**TurboID proximity labeling with the chloroplast co-chaperone CGE1 in Chlamydomonas reinhardtii at ambient temperature**

CGE1 is the chloroplast GrpE-type nucleotide exchange factor that works with the stromal chaperone HSP70B. Here CGE1 was fused to TurboID, a fast biotin ligase that tags proteins within a few tens of nanometres, and expressed in the chloroplast of the Chlamydomonas UVM4 strain grown at ambient temperature without added biotin. Biotinylated proteins were captured on streptavidin and compared with pull-downs from lines expressing chloroplast-targeted mCherry-TurboID, which marks proteins labeled simply for being abundant or accessible.

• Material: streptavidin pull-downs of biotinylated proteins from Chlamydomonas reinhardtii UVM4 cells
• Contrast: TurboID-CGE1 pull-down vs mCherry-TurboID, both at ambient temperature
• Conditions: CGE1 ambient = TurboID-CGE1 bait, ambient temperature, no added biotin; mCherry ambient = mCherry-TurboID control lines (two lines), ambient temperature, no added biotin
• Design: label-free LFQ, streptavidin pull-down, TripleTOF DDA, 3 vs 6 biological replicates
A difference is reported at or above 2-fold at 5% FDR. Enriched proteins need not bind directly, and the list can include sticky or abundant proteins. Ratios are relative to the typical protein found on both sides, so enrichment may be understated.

Of 373 proteins tested, 4 were enriched.

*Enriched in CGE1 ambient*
• Uncharacterized protein (CHLRE_06g250100v5): 13×, 3/3 agree
• Cre-1.g2716962.t1.p1: 2.1×, 3/3 agree

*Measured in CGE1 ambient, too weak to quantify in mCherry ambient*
• CGE1: 3/3 replicates
• GrpE protein homolog (CHLRE_14g632000v5): 3/3 replicates

CGE1 and a second GrpE-domain protein were detected only in the CGE1-TurboID pull-downs, and an uncharacterized protein, CHLRE_06g250100v5, shows the largest quantified enrichment. Proximity labeling reports neighbours within the labeling radius, not necessarily direct binding partners.